Os05g0467300 (Os05g0467300 protein) in Oryza sativa

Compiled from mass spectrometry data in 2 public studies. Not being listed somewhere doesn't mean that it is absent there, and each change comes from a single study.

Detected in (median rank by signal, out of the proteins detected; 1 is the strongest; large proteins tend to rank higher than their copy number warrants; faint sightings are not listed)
shoot | rank 2700 of 4300 (1 study)
shoot (Oryza sativa with Rhizoctonia solani) | rank 2700 of 4300 (1 study)
leaf | rank 4300 of 6200 (1 study)